## Homo sapiens NTNG2 Netrin-G2

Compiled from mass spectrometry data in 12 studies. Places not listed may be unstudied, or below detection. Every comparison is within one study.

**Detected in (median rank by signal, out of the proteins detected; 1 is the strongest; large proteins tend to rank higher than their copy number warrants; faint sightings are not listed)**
• temporal cortex [rank 2400 of 4800 (2 studies, 2200 to 2700)]
• cerebral cortex [rank 2900 of 6100 (2 studies, 2700 to 3200)]
• perirhinal cortex [rank 3200 of 4900 (1 study)]
• prefrontal cortex [rank 4800 of 8500 (1 study)]
• white matter [rank 4500 of 6900 (1 study)]
• hippocampal graft (Homo sapiens with Mus musculus) [rank 5000 of 7600 (1 study)]
• iPSC-derived dopaminergic neurons [rank 5400 of 8800 (1 study)]
• induced neurons [rank 5200 of 7600 (1 study)]

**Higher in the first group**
• cortical organoids (BrainPhys medium) vs undifferentiated iPSCs — 10-week cortical organoids differentiated from human induced pluripotent stem cells vs human induced pluripotent stem cells (UCLiOO017-A-1 line) — quantified only in BrainPhys organoid (n=3)
• day 7 of neuronal induction vs undifferentiated iPSCs — human iPSC-derived cells carrying doxycycline-inducible NGN2, cultured feeder-free — quantified only in Day 7 neurons (n=3)
• day 14 of neuronal induction vs undifferentiated iPSCs — human iPSC-derived cells carrying doxycycline-inducible NGN2, cultured feeder-free — quantified only in Day 14 neurons (n=3)
• day 7 of neuronal differentiation vs undifferentiated iPSCs — human KOLF2.1J iPSCs differentiated into neurons in culture — quantified only in day 7 (n=5)
• day 14 of neuronal differentiation vs undifferentiated iPSCs — human KOLF2.1J iPSCs differentiated into neurons in culture — quantified only in day 14 (n=5)
• day 21 of neuronal differentiation vs undifferentiated iPSCs — human KOLF2.1J iPSCs differentiated into neurons in culture — quantified only in day 21 (n=5)
• day 28 of neuronal differentiation vs undifferentiated iPSCs — human KOLF2.1J iPSCs differentiated into neurons in culture — quantified only in day 28 (n=5)

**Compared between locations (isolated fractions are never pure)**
• isolated cerebral vessels vs bulk cortical tissue — cortical brain tissue of healthy adult humans — 2.6-fold lower (n=4)